lig1 DNA ligase in Danio rerio

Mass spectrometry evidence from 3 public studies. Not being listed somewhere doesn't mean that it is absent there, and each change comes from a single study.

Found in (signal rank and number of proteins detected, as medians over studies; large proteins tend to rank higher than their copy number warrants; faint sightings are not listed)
sperm  no. 640 of 4700 (1 study)
PAC2 cells  no. 2100 of 6400 (1 study)
larval trunk  no. 4100 of 6800 (1 study)

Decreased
zebrafish PAC2 embryonic cell line cultured cells; day 14 (stationary phase) vs day 8 (exponential phase): 2.3-fold (n=4)
zebrafish PAC2 embryonic cell line cultured cells; day 28 (late stationary phase) vs day 4 (early exponential phase): 4.3-fold (n=3)
zebrafish PAC2 embryonic cell line cultured cells; day 18 (early stationary phase) vs day 7 (mid-exponential phase): 4.7-fold (n=3)